# Cer with a 18:1 acyl chain

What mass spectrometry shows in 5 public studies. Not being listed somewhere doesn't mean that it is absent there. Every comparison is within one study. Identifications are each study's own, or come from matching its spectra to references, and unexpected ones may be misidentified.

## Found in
blood plasma (Homo sapiens); 2 studies
liver (Homo sapiens); 1 study
urine (Homo sapiens); 1 study
epididymal adipose tissue (Mus musculus); 1 study
cerebral cortex (Mus musculus); 1 study
skeletal muscle (Mus musculus); 1 study
entorhinal cortex (Mus musculus); 1 study
primary visual cortex (Mus musculus); 1 study

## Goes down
cirrhosis vs normal liver [liver biopsies from human patients]: 1.8× (n=20)